ZEAMMB73_Zm00001d043195 (Metacaspase-6) in Zea mays

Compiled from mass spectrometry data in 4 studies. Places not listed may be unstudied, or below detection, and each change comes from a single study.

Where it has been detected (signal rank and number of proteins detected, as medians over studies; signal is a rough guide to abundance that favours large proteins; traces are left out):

root | no. 650 of 1600 (2 studies, 290 to 1000)
leaf | no. 940 of 1700 (1 study)

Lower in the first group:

roots of maize seedlings (var. Dekalb 7815) grown in CaCl2 solution; Herbaspirillum seropedicae HRC54 inoculation vs uninoculated: 1.6x (n=3)